Title: Plasmodium falciparum PF3D7_1469100 (SNARE protein)

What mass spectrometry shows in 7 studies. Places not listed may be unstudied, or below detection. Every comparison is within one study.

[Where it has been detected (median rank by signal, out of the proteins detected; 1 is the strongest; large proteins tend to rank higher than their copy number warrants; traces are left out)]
- gametocytes — #880 of 4300 (1 study)
- stage V gametocytes — #1200 of 2300 (1 study)
- cultured cells — #2000 of 3800 (2 studies, 1700 to 2300)
- asexual blood stage (Plasmodium falciparum with Homo sapiens) — #2600 of 5900 (1 study)

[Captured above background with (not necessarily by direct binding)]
- rapalog vs no rapalog (C-terminal miniTurbo) — streptavidin pull-downs from asynchronous blood-stage Plasmodium falciparum parasites with endogenously tagged AP1 mu subunit and C-terminally fused miniTurbo — 2.7× (n=2)
- rapalog-induced miniTurbo recruitment to PfVAP vs no rapalog — streptavidin pull-downs from Plasmodium falciparum 3D7 blood-stage parasites expressing 2xFKBP-PfVAP and FRB-miniTurbo — 2.2× (n=3)
- PhIL1-BirA-GFP with biotin vs wild-type 3D7 with biotin — streptavidin pull-downs from Plasmodium falciparum PfPhIL1-BirA-GFP blood-stage parasites vs streptavidin pull-downs from Plasmodium falciparum 3D7 blood-stage parasites — 2.7× (n=2)